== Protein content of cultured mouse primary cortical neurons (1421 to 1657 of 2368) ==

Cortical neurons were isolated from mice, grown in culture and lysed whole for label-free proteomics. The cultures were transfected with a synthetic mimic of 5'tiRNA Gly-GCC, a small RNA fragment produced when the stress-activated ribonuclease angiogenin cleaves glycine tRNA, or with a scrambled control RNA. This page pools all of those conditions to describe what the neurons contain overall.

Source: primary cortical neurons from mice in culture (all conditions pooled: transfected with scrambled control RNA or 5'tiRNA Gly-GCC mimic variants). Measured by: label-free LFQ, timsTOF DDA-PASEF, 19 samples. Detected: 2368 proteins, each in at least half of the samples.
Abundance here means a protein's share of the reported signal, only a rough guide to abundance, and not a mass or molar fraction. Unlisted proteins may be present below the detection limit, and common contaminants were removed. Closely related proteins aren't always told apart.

Rank	Symbol	Protein	Abundance (ppm)	Found in
1421	Agrn	Agrin	95	19/19
1422	Me1	NADP-dependent malic enzyme	95	19/19
1423	Prpsap2	Phosphoribosyl pyrophosphate synthase-associated protein 2	95	19/19
1424	Nrdc	Nardilysin	95	19/19
1425	Arl6ip1	ADP-ribosylation factor-like protein 6-interacting protein 1	95	12/19
1426	Eif3f	Eukaryotic translation initiation factor 3 subunit F	95	19/19
1427	Srrm2	Serine/arginine repetitive matrix protein 2	94	19/19
1428	Gart	Trifunctional purine biosynthetic protein adenosine-3	94	19/19
1429	Lman2	Vesicular integral-membrane protein VIP36	94	18/19
1430	RO60	RNA-binding protein Ro60	94	16/19
1431	Epb41l3	Band 4.1-like protein 3	94	19/19
1432	Afap1	Actin filament-associated protein 1	94	17/19
1433	Ugp2	UTP--glucose-1-phosphate uridylyltransferase	94	19/19
1434	Khdrbs3	KH domain-containing, RNA-binding, signal transduction-associated protein 3	93	19/19
1435	Islr2	Immunoglobulin superfamily containing leucine-rich repeat protein 2	93	19/19
1436	Pak3	Serine/threonine-protein kinase PAK 3	93	16/19
1437	Pakap	PALM2-AKAP2 fusion protein	93	19/19
1438	Puf60	Poly(U)-binding-splicing factor PUF60	93	19/19
1439	Nipsnap2	Protein NipSnap homolog 2	93	19/19
1440	Drg2	Developmentally-regulated GTP-binding protein 2	93	17/19
1441	Gsr	Glutathione reductase, mitochondrial	92	19/19
1442	Pals2	Protein PALS2	92	19/19
1443	Lsm6	U6 snRNA-associated Sm-like protein LSm6	92	18/19
1444	Fam171a2	Protein FAM171A2	92	19/19
1445	Ids	Iduronate 2-sulfatase	92	17/19
1446	Eif4b	Eukaryotic translation initiation factor 4B	92	19/19
1447	Aldh1l2	Mitochondrial 10-formyltetrahydrofolate dehydrogenase	91	19/19
1448	Lsm4	U6 snRNA-associated Sm-like protein LSm4	91	15/19
1449	Trio	Triple functional domain protein	91	19/19
1450	Akr7a2	Aflatoxin B1 aldehyde reductase member 2	91	18/19
1451	Pgrmc2	Membrane-associated progesterone receptor component 2	90	19/19
1452	Letm1	Mitochondrial proton/calcium exchanger protein	90	19/19
1453	Lta4h	Leukotriene A-4 hydrolase	90	19/19
1454	Srpk2	SRSF protein kinase 2	90	19/19
1455	Ncln	BOS complex subunit NCLN	90	19/19
1456	Ehd3	EH domain-containing protein 3	90	19/19
1457	Znf207	BUB3-interacting and GLEBS motif-containing protein ZNF207	90	19/19
1458	Aak1	AP2-associated protein kinase 1	90	19/19
1459	Mblac2	Acyl-coenzyme A thioesterase MBLAC2	90	19/19
1460	Dnajc7	DnaJ homolog subfamily C member 7	90	19/19
1461	Tom1l2	TOM1-like protein 2	90	19/19
1462	Eif2b5	Translation initiation factor eIF2B subunit epsilon	90	19/19
1463	Cadm4	Cell adhesion molecule 4	90	19/19
1464	Aldh18a1	Delta-1-pyrroline-5-carboxylate synthase	89	19/19
1465	Capns1	Calpain small subunit 1	89	18/19
1466	Cul3	Cullin-3	89	19/19
1467	Acad9	Complex I assembly factor ACAD9, mitochondrial	89	19/19
1468	Baiap2	BAR/IMD domain-containing adapter protein 2	89	19/19
1469	Hapln1	Hyaluronan and proteoglycan link protein 1	89	19/19
1470	Strbp	Spermatid perinuclear RNA-binding protein	89	19/19
1471	Psme2	Proteasome activator complex subunit 2	88	19/19
1472	Ppm1g	Protein phosphatase 1G	88	19/19
1473	Nrcam	Neuronal cell adhesion molecule	88	19/19
1474	Tsg101	Tumor susceptibility gene 101 protein	88	19/19
1475	Rab33a	Ras-related protein Rab-33A	87	19/19
1476	Pip5k1c	Phosphatidylinositol 4-phosphate 5-kinase type-1 gamma	87	19/19
1477	Grcc10	Protein C10	87	17/19
1478	Tpd52l2	Tumor protein D54	87	19/19
1479	Gpc4	Glypican-4	87	19/19
1480	Stub1	E3 ubiquitin-protein ligase CHIP	87	19/19
1481	Ensa	Alpha-endosulfine	87	19/19
1482	Nfasc	Neurofascin	86	19/19
1483	Itsn1	Intersectin-1	86	19/19
1484	Mat2b	Methionine adenosyltransferase 2 subunit beta	86	17/19
1485	Csnk1e	Casein kinase I isoform epsilon	86	19/19
1486	Mecp2	Methyl-CpG-binding protein 2	86	19/19
1487	Wdr77	Methylosome protein WDR77	86	19/19
1488	Nlgn3	Neuroligin-3	86	19/19
1489	Xpnpep1	Xaa-Pro aminopeptidase 1	86	19/19
1490	Ap3s1	AP-3 complex subunit sigma-1	85	19/19
1491	Uba3	NEDD8-activating enzyme E1 catalytic subunit	85	18/19
1492	Tmem132a	Transmembrane protein 132A	85	17/19
1493	Plxna2	Plexin-A2	85	19/19
1494	Cdc42bpb	Serine/threonine-protein kinase MRCK beta	84	19/19
1495	Fis1	Mitochondrial fission 1 protein	84	19/19
1496	Actr3b	Actin-related protein 3B	84	18/19
1497	Slc2a3	Solute carrier family 2, facilitated glucose transporter member 3	84	19/19
1498	Slc1a2	Excitatory amino acid transporter 2	84	19/19
1499	Prxl2a	Peroxiredoxin-like 2A	84	19/19
1500	Exoc1	Exocyst complex component 1	84	19/19
1501	Gas7	Growth arrest-specific protein 7	84	16/19
1502	Sestd1	SEC14 domain and spectrin repeat-containing protein 1	84	19/19
1503	Smarca4	SWI/SNF-related matrix-associated actin-dependent regulator of chromatin subfamily A member 4	83	19/19
1504	Ndufa5	NADH dehydrogenase [ubiquinone] 1 alpha subcomplex subunit 5	83	18/19
1505	Xpo7	Exportin-7	83	19/19
1506	Cyb5a	Cytochrome b5	83	13/19
1507	Eif4g3	Eukaryotic translation initiation factor 4 gamma 3	83	19/19
1508	Plppr2	Phospholipid phosphatase-related protein type 2	83	17/19
1509	Agpat1	1-acyl-sn-glycerol-3-phosphate acyltransferase alpha	83	15/19
1510	Prkar1b	cAMP-dependent protein kinase type I-beta regulatory subunit	83	19/19
1511	Ogt	UDP-N-acetylglucosamine--peptide N-acetylglucosaminyltransferase 110 kDa subunit	83	19/19
1512	Fkbp1b	Peptidyl-prolyl cis-trans isomerase FKBP1B	82	16/19
1513	Flot1	Flotillin-1	82	19/19
1514	Exoc4	Exocyst complex component 4	82	19/19
1515	Ddx19a	ATP-dependent RNA helicase DDX19A	82	18/19
1516	Aco1	Cytoplasmic aconitate hydratase	82	19/19
1517	Cspg5	Chondroitin sulfate proteoglycan 5	82	18/19
1518	Tanc2	Protein TANC2	82	15/19
1519	Plgrkt	Plasminogen receptor (KT)	81	15/19
1520	Prpf8	Pre-mRNA-processing-splicing factor 8	81	19/19
1521	Eml2	Echinoderm microtubule-associated protein-like 2	81	18/19
1522	Lrpap1	Alpha-2-macroglobulin receptor-associated protein	81	19/19
1523	Atp1b3	Sodium/potassium-transporting ATPase subunit beta-3	81	19/19
1524	Pclo	Protein piccolo	81	18/19
1525	Syt5	Synaptotagmin-5	81	19/19
1526	Tcea1	Transcription elongation factor A protein 1	81	19/19
1527	Pgm3	Phosphoacetylglucosamine mutase	81	19/19
1528	Rnpep	Aminopeptidase B	81	19/19
1529	Madd	MAP kinase-activating death domain protein	81	19/19
1530	Cab39	Calcium-binding protein 39	81	19/19
1531	Tomm5	Mitochondrial import receptor subunit TOM5 homolog	80	18/19
1532	Galnt2	Polypeptide N-acetylgalactosaminyltransferase 2	80	15/19
1533	Gns	N-acetylglucosamine-6-sulfatase	80	19/19
1534	Mpst	3-mercaptopyruvate sulfurtransferase	80	19/19
1535	Akap12	A-kinase anchor protein 12	80	11/19
1536	Taok1	Serine/threonine-protein kinase TAO1	80	18/19
1537	Gga1	ADP-ribosylation factor-binding protein GGA1	80	19/19
1538	Araf	Serine/threonine-protein kinase A-Raf	80	19/19
1539	Ptges2	Prostaglandin E synthase 2	80	17/19
1540	Emc1	ER membrane protein complex subunit 1	80	19/19
1541	Rcn1	Reticulocalbin-1	80	19/19
1542	Aplp2	Amyloid beta precursor like protein 2	79	17/19
1543	Wipi2	WD repeat domain phosphoinositide-interacting protein 2	79	13/19
1544	Mapk8ip3	C-Jun-amino-terminal kinase-interacting protein 3	79	19/19
1545	Yif1b	Protein YIF1B	79	18/19
1546	Tpd52	Tumor protein D52	79	18/19
1547	Atg3	Ubiquitin-like-conjugating enzyme ATG3	79	16/19
1548	Acsl1	Long-chain-fatty-acid--CoA ligase 1	79	19/19
1549	Lrrc47	Leucine-rich repeat-containing protein 47	79	19/19
1550	Eef1e1	Eukaryotic translation elongation factor 1 epsilon-1	79	19/19
1551	Edc4	Enhancer of mRNA-decapping protein 4	79	19/19
1552	Crk	Adapter molecule crk	79	19/19
1553	Ubr4	E3 ubiquitin-protein ligase UBR4	79	19/19
1554	Elp2	Elongator complex protein 2	78	19/19
1555	Tenm3	Teneurin-3	78	18/19
1556	Tm9sf4	Transmembrane 9 superfamily member 4	78	19/19
1557	Fmr1	Fragile X messenger ribonucleoprotein 1	78	19/19
1558	Nae1	NEDD8-activating enzyme E1 regulatory subunit	78	19/19
1559	Smarcc2	SWI/SNF complex subunit SMARCC2	78	19/19
1560	Snx27	Sorting nexin-27	78	19/19
1561	Purg	Purine-rich element-binding protein gamma	78	18/19
1562	G3bp1	Ras GTPase-activating protein-binding protein 1	78	17/19
1563	Rasgrp2	RAS guanyl-releasing protein 2	77	19/19
1564	Smc1a	Structural maintenance of chromosomes protein 1A	77	14/19
1565	Nasp	Nuclear autoantigenic sperm protein	77	19/19
1566	Timm8a1	Mitochondrial import inner membrane translocase subunit Tim8 A	77	18/19
1567	Rcn2	Reticulocalbin-2	77	19/19
1568	Aldh9a1	4-trimethylaminobutyraldehyde dehydrogenase	77	19/19
1569	Thumpd1	THUMP domain-containing protein 1	77	19/19
1570	Nt5c2	Cytosolic purine 5'-nucleotidase	77	19/19
1571	Uggt1	UDP-glucose:glycoprotein glucosyltransferase 1	77	19/19
1572	Eml4	Echinoderm microtubule-associated protein-like 4	77	19/19
1573	Pdcd5	Programmed cell death protein 5	76	15/19
1574	Map7d1	MAP7 domain-containing protein 1	76	19/19
1575	Gabbr2	Gamma-aminobutyric acid type B receptor subunit 2	76	19/19
1576	Robo2	Roundabout homolog 2	76	19/19
1577	Tmco1	Calcium load-activated calcium channel	76	17/19
1578	Ppp1r14c	Protein phosphatase 1 regulatory subunit 14C	76	18/19
1579	Rraga	Ras-related GTP-binding protein A	76	16/19
1580	Tenm2	Teneurin-2	76	19/19
1581	Cplx1	Complexin-1	76	18/19
1582	Aldh7a1	Alpha-aminoadipic semialdehyde dehydrogenase	76	19/19
1583	Snrpa1	U2 small nuclear ribonucleoprotein A'	76	19/19
1584	Copg2	Coatomer subunit gamma-2	76	16/19
1585	Srsf4	Serine/arginine-rich splicing factor 4	75	19/19
1586	Far1	Fatty acyl-CoA reductase 1	75	17/19
1587	Pdxk	Pyridoxal kinase	75	19/19
1588	Pick1	PRKCA-binding protein	75	19/19
1589	Rgs6	Regulator of G-protein signaling 6	75	17/19
1590	Slc22a17	Solute carrier family 22 member 17	75	18/19
1591	Sec62	Translocation protein SEC62	75	19/19
1592	Znf512	Zinc finger protein 512	75	19/19
1593	Vps45	Vacuolar protein sorting-associated protein 45	75	19/19
1594	Grpel1	GrpE protein homolog 1, mitochondrial	75	18/19
1595	Rem2	GTP-binding protein REM 2	74	18/19
1596	Ankfy1	Rabankyrin-5	74	18/19
1597	Smap1	Stromal membrane-associated protein 1	74	19/19
1598	Prxl2b	Prostamide/prostaglandin F synthase	74	19/19
1599	Ctnnd1	Catenin delta-1	74	19/19
1600	Abcd3	ATP-binding cassette sub-family D member 3	74	19/19
1601	Nmral1	NmrA-like family domain-containing protein 1	74	18/19
1602	Sh3glb2	Endophilin-B2	74	19/19
1603	Xpo5	Exportin-5	74	19/19
1604	Samm50	Sorting and assembly machinery component 50 homolog	74	17/19
1605	Lss	Lanosterol synthase	74	19/19
1606	Sf3a3	Splicing factor 3A subunit 3	74	16/19
1607	Anxa5	Annexin A5	73	18/19
1608	Arf6	ADP-ribosylation factor 6	73	19/19
1609	Acin1	Apoptotic chromatin condensation inducer in the nucleus	73	19/19
1610	Hmox2	Heme oxygenase 2	73	19/19
1611	Trim46	Tripartite motif-containing protein 46	73	19/19
1612	Prmt8	Protein arginine N-methyltransferase 8	73	19/19
1613	Armc1	Armadillo repeat-containing protein 1	72	18/19
1614	Nmt2	Glycylpeptide N-tetradecanoyltransferase 2	72	19/19
1615	Mlec	Malectin	72	18/19
1616	Nav1	Neuron navigator 1	72	19/19
1617	Fsd1l	FSD1-like protein	72	19/19
1618	Bclaf1	Bcl-2-associated transcription factor 1	72	19/19
1619	Acot13	Acyl-coenzyme A thioesterase 13	72	13/19
1620	Srp68	Signal recognition particle subunit SRP68	72	18/19
1621	Pcyt1b	Choline-phosphate cytidylyltransferase B	72	19/19
1622	Eipr1	EARP and GARP complex-interacting protein 1	72	18/19
1623	Hspa4l	Heat shock 70 kDa protein 4L	72	19/19
1624	Arhgap32	Rho GTPase-activating protein 32	72	14/19
1625	Dcakd	Dephospho-CoA kinase domain-containing protein	71	19/19
1626	Adgrl1	Adhesion G protein-coupled receptor L1	71	19/19
1627	Tmem63b	Mechanosensitive cation channel TMEM63B	71	19/19
1628	Chmp1b2/Chmp1b1	Charged multivesicular body protein 1B2	71	14/19
1629	Znf326	DBIRD complex subunit ZNF326	71	19/19
1630	Snrpg	Small nuclear ribonucleoprotein G	71	13/19
1631	Exoc3	Exocyst complex component 3	71	19/19
1632	Iqsec1	IQ motif and SEC7 domain-containing protein 1	71	18/19
1633	Eps15l1	Epidermal growth factor receptor substrate 15-like 1	71	18/19
1634	Nif3l1	NIF3-like protein 1	71	19/19
1635	Hmgn2	Non-histone chromosomal protein HMG-17	71	19/19
1636	Kars1	Lysine--tRNA ligase	71	19/19
1637	Ppm1h	Protein phosphatase 1H	70	19/19
1638	Maoa	Amine oxidase [flavin-containing] A	70	19/19
1639	Ipo9	Importin-9	70	19/19
1640	Cops2	COP9 signalosome complex subunit 2	70	19/19
1641	Adrm1	Proteasomal ubiquitin receptor ADRM1	70	19/19
1642	Atad3a	ATPase family AAA domain-containing protein 3A	70	19/19
1643	Hdac2	Histone deacetylase 2	70	19/19
1644	Pabpn1	Polyadenylate-binding protein 2	70	19/19
1645	Tmeff1	Tomoregulin-1	70	17/19
1646	Ndufa12	NADH dehydrogenase [ubiquinone] 1 alpha subcomplex subunit 12	70	19/19
1647	Arfip2	Arfaptin-2	70	13/19
1648	Sccpdh	Saccharopine dehydrogenase-like oxidoreductase	70	19/19
1649	Cul1	Cullin-1	70	19/19
1650	Atrx	Transcriptional regulator ATRX	69	19/19
1651	Gabra2	Gamma-aminobutyric acid receptor subunit alpha-2	69	14/19
1652	Wdfy1	WD repeat and FYVE domain-containing protein 1	69	19/19
1653	Acsl6	Long-chain-fatty-acid--CoA ligase 6	69	19/19
1654	Serpinb6	Serpin B6	69	16/19
1655	Naa10/Naa11	N-alpha-acetyltransferase 10	69	19/19
1656	Pip4p1	Type 1 phosphatidylinositol 4,5-bisphosphate 4-phosphatase	69	15/19
1657	Lonp1	Lon protease homolog, mitochondrial	69	19/19